CHLRE_08g358350v5, Uncharacterized protein, Chlamydomonas reinhardtii

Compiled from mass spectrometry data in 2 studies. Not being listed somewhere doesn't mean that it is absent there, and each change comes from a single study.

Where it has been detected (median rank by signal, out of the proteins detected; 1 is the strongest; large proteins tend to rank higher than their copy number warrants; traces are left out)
cultured cells: rank 3300 of 11000 (1 study)

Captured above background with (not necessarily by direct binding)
anti-HA pull-downs from Chlamydomonas reinhardtii cells | HA-tagged uL5 pull-down (chloramphenicol) vs untagged control pull-down | quantified only in uL5 chloramphenicol (n=3)
anti-HA pull-downs from Chlamydomonas reinhardtii cells | HA-tagged uS3 pull-down (chloramphenicol) vs wild-type untagged control pull-down | quantified only in uS3 chloramphenicol (n=3)